Serine/threonine-protein kinase 10 (Stk10), Rattus norvegicus [E9PTG8]

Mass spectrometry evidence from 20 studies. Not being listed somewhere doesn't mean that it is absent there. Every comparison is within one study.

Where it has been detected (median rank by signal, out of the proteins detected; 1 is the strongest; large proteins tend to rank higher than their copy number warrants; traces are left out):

• NR8383 cells — rank 750 of 3700 (2 studies, 520 to 980)
• NR8383 macrophages — rank 460 of 1300 (1 study)
• bone marrow mesenchymal stromal cells — rank 1300 of 7300 (1 study)
• blood — rank 800 of 1400 (1 study)
• spleen — rank 1300 of 2600 (1 study)
• thymus — rank 1800 of 3800 (1 study)
• lung — rank 2700 of 7600 (2 studies, 2100 to 3300)
• glomerulus — rank 3100 of 6200 (1 study)
• heart left ventricle — rank 2500 of 3900 (1 study)
• heart — rank 3300 of 6500 (2 studies, 2200 to 4400)
• left atrium — rank 3100 of 5600 (1 study)
• right ventricle — rank 3200 of 5300 (1 study)
• trigeminal ganglion — rank 3100 of 4800 (1 study)
• right atrium — rank 3400 of 5700 (1 study)
• left ventricle — rank 3500 of 5400 (1 study)
• INS-1E cells — rank 4900 of 10000 (1 study)
• kidney tubules — rank 4100 of 5900 (1 study)
• neurointermediate lobe of pituitary — rank 4800 of 7400 (2 studies, 4700 to 4900)

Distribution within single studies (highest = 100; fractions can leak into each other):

• lung 100, testis 89, kidney 16
• fractions of INS-1E cells: cytoplasm 100, whole 32, membranes 8, nucleus 8

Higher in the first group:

• neonatal rat ventricular myocytes in culture | Tbx18 transduction vs GFP transduction | 1.8-fold (n=5)

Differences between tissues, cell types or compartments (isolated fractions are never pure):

• Rattus norvegicus INS-1E cells | cytoplasm vs total lysate | 2.4-fold higher (n=3)
• Rattus norvegicus INS-1E cells | membrane fraction vs total lysate | 4.8-fold lower (n=3)
• Rattus norvegicus INS-1E cells | nucleus vs total lysate | 4.3-fold lower (n=3)
• Rattus norvegicus | tubules vs glomeruli, after ex vivo perifusion | 3.5-fold lower (n=3)
• Rattus norvegicus | lung vs kidney | 5.7-fold higher (n=4)
• Rattus norvegicus | testis vs kidney | 5.5-fold higher (n=4)

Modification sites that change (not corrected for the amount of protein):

• S417 phosphorylation (E9PTG8): kidney of Wistar rats | tacrolimus vs DMSO/PEG vehicle | 1.6-fold higher (n=5)